Title: LYPLA1 (Acyl-protein thioesterase 1) in Equus caballus

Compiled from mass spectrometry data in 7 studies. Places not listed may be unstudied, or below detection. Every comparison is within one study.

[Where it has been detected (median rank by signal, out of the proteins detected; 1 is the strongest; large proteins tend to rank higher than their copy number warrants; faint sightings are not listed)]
articular cartilage [rank 800 of 3000 (1 study)]
endometrium [rank 750 of 2000 (1 study)]
left ventricle [rank 1100 of 3600 (2 studies, 990 to 1200)]
right atrium [rank 1100 of 3900 (2 studies, 940 to 1300)]
right ventricle [rank 1200 of 4600 (1 study)]
left atrium [rank 1200 of 3100 (3 studies, 970 to 1200)]
superficial digital flexor tendon [rank 1600 of 4600 (1 study)]
common digital extensor tendon [rank 1500 of 3800 (1 study)]
deep digital flexor tendon [rank 1900 of 3900 (1 study)]
myofibroblasts [rank 2000 of 3200 (1 study)]